## Candida albicans GFA1 (Glutamine--fructose-6-phosphate aminotransferase [isomerizing])

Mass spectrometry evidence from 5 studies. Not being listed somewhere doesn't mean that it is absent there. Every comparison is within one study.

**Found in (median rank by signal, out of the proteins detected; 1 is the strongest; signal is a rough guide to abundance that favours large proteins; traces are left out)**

bone marrow-derived macrophages (Mus musculus with Candida albicans): no. 600 of 9300 (1 study)
cultured cells: no. 380 of 3600 (3 studies, 220 to 500)

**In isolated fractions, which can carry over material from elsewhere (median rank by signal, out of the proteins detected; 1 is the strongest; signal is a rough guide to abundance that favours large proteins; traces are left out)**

cultured cells, mitochondria: no. 170 of 2000 (1 study)